# Antigen peptide transporter 1 (Tap1), Rattus norvegicus

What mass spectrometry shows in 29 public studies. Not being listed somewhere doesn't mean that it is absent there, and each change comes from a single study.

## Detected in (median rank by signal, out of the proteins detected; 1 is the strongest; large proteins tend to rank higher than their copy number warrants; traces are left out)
* biotube graft — rank 460 of 1600 (1 study)
* spleen — rank 1200 of 2600 (1 study)
* PC12 cells — rank 1400 of 3600 (1 study)
* heart left ventricle — rank 1500 of 3400 (1 study)
* lung — rank 1800 of 5100 (3 studies, 1500 to 2000)
* liver — rank 2400 of 5600 (2 studies, 1900 to 2800)
* prostate — rank 2000 of 3900 (1 study)
* cultured neuronal cells — rank 2600 of 6300 (1 study)
* glomerulus — rank 2600 of 6200 (1 study)
* astrocytes — rank 2200 of 3700 (1 study)
* neurointermediate lobe of pituitary — rank 3300 of 7400 (2 studies, 2800 to 3800)
* R28 cells — rank 2500 of 4200 (1 study)
* INS-1E cells — rank 4000 of 10000 (1 study)
* NR8383 cells — rank 3500 of 6000 (1 study)
* kidney tubules — rank 3600 of 5900 (1 study)
* left ventricle — rank 3700 of 5400 (1 study)
* hippocampus — rank 3900 of 5600 (1 study)
* frontal cortex — rank 4300 of 6700 (1 study)
* spinal cord — rank 4400 of 6600 (3 studies, 3300 to 4600)

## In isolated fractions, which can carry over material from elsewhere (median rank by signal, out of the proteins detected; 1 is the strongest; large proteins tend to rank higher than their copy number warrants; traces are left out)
* L6 myoblasts, membranes — rank 1100 of 6200 (1 study)
* INS-1E cells, membranes — rank 2000 of 9300 (1 study)

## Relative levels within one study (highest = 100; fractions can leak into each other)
* lung 100, skeletal muscle 46, kidney 22, testis 18
* fractions of INS-1E cells: membranes 100, whole 37, nucleus 16

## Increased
* hippocampus of 8.5-month-old male rats | NHE6 knockout vs wild type | 1.5-fold (n=7)
* neonatal rat ventricular myocytes in culture | Tbx18 transduction vs GFP transduction | 2.6-fold (n=5)
* rat NR8383 alveolar macrophage cells | Poly(I:C) vs DMSO | 3.7-fold (n=3)
* spinal cord of adult Sprague-Dawley rats | cryoapplication spinal cord injury site vs intact (15 h) | 1.6-fold (n=2)

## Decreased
* cerebral arteries of spontaneously hypertensive rats vs cerebral arteries of Wistar Kyoto rats | spontaneously hypertensive vs normotensive Wistar Kyoto rats at 30 weeks | 1.6-fold (n=4)
* membrane-enriched fraction of rat L6 myoblast cell line differentiated into myotubes | 3 days of differentiation vs undifferentiated myoblasts | 1.4-fold (n=3)
* membrane-enriched fraction of rat L6 myoblast cell line differentiated into myotubes | 7-day myotubes vs undifferentiated myoblasts | 1.6-fold (n=3)
* primary liver sinusoidal endothelial cells from male Sprague Dawley rats, cultured on collagen | dexamethasone vs untreated, both at 24 h | 1.4-fold (n=3)
* primary liver sinusoidal endothelial cells from male Sprague Dawley rats, cultured on collagen | dexamethasone plus IL-1β vs IL-1β alone, at 24 h | 1.4-fold (n=3)

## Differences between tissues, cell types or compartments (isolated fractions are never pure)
* Rattus norvegicus INS-1E cells | membrane fraction vs total lysate | 2.2-fold higher (n=3)
* Rattus norvegicus INS-1E cells | nucleus vs total lysate | 2.4-fold lower (n=3)
* Rattus norvegicus | kidney vs lung | 2.6-fold lower (n=8, technical repeats)
* Rattus norvegicus | tubules vs glomeruli, after ex vivo perifusion | 2.5-fold lower (n=3)
* Rattus norvegicus | lung vs kidney | 4.2-fold higher (n=4)